# Guca1a (Guanylyl cyclase-activating protein 1), Mus musculus

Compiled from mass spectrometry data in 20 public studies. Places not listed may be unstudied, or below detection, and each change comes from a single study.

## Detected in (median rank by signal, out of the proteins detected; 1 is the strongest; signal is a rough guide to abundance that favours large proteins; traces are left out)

cone photoreceptors — rank 260 of 1100 (1 study)
retina — rank 760 of 3800 (12 studies, middle half 620 to 1400)
morula — rank 770 of 2400 (4 studies, 140 to 2200)
neural retina — rank 1500 of 6200 (2 studies)
rod photoreceptors — rank 640 of 1100 (1 study)
4-cell embryo — rank 1500 of 3300 (2 studies, 520 to 2500)

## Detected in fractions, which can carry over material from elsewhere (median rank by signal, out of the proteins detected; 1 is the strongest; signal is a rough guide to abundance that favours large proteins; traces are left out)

retina photoreceptor segments, photoreceptor segments — rank 390 of 3000 (1 study)

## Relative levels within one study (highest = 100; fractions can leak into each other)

morula 100, 8-cell embryo 45, late 2-cell embryo 36, blastocyst 34, down to 4-cell embryo 30
cone photoreceptors 100, retina 36, rod photoreceptors 28

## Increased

mouse oocytes and preimplantation embryos; 8-cell embryo vs 4-cell embryo: 1.5-fold (n=3)
mouse oocytes and preimplantation embryos; late 2-cell embryo vs late 1-cell embryo: quantified only in late 2-cell (n=3)
mouse oocytes and preimplantation embryos; morula vs 8-cell embryo: 1.9-fold (n=3)

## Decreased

retinas of adult C57BL/6J mice; Rho P23H/WT retinitis pigmentosa model vs wild type: 1.7-fold (n=8)
retina of dark-reared C57BL/6J mice at about postnatal day 37; rd10 retinal degeneration vs wild type, both dark-reared: 2.8-fold (n=4)

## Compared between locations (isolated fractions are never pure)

Mus musculus; outer nuclear layer vs photoreceptor segments, in control mice: 9.1-fold lower (n=6)